Francisella tularensis FTN_1451 (Uncharacterized protein) [A0Q7V4]

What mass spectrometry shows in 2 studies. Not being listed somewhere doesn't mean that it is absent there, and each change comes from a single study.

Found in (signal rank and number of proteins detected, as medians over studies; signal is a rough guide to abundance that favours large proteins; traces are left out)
* cultured cells	#85 of 1300 (1 study)

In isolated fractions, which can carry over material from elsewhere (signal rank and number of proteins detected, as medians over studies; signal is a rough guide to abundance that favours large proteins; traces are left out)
* cultured cells, membranes	#120 of 1100 (1 study)

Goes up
* lpxD1 null mutant vs wild type, both at 18 °C — membrane-enriched fraction of Francisella tularensis subsp. novicida U112 cultures — 1.5-fold (n=3)
* lpxD1 null mutant vs wild type, both at 25 °C — membrane-enriched fraction of Francisella tularensis subsp. novicida U112 cultures — 1.9-fold (n=3)

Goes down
* lpxL null mutant vs wild type, both at 37 °C — membrane-enriched fraction of Francisella tularensis subsp. novicida U112 cultures — 1.6-fold (n=3)